**BCAS2 Pre-mRNA-splicing factor SPF27, Bos taurus [Q5E9D4]**

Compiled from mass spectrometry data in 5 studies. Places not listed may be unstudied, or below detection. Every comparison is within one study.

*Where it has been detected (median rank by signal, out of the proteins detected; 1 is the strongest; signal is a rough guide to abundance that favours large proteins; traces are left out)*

  testis; no. 1200 of 4400 (1 study)
  blastocyst; no. 1300 of 2000 (1 study)
  anterior pituitary; no. 2600 of 3800 (1 study)
  kidney; no. 3600 of 5200 (1 study)

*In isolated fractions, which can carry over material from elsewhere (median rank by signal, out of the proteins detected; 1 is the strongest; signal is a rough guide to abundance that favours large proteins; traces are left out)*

  endometrium, decellularized extracellular matrix; no. 500 of 1900 (1 study)

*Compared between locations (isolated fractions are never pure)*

  endometrium vs oviduct — Bos taurus decellularized extracellular matrix — 1.8x higher (n=10)